Title: PDCL3 (Phosducin-like protein 3) in Sus scrofa [A0A287AK42]

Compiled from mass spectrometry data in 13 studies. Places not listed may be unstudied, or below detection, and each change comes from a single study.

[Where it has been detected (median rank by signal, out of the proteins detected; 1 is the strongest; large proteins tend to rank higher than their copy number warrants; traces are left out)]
- fermented sausage (Sus scrofa with Lactococcus lactis) [no. 910 of 1900 (1 study)]
- pancreatic ductal organoids [no. 2000 of 8300 (1 study)]
- longissimus dorsi muscle [no. 1600 of 5100 (1 study)]
- skeletal muscle [no. 1300 of 3000 (1 study)]
- granulosa cells [no. 1500 of 3100 (1 study)]
- heart left ventricle [no. 1700 of 3500 (1 study)]
- liver [no. 2400 of 5600 (1 study)]
- pancreas [no. 2600 of 6500 (2 studies, 2000 to 3200)]
- lung [no. 2600 of 6100 (1 study)]
- cerebral cortex [no. 2400 of 4600 (1 study)]
- anterior pituitary cells [no. 3000 of 6400 (1 study)]
- lung [no. 2700 of 4600 (1 study)]
- caudate nucleus [no. 3100 of 5100 (1 study)]

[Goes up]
- 6 months vs 0 months old, large-body Lijiang pigs, in longissimus dorsi muscle of large-body Lijiang pigs: 1.5× (n=3)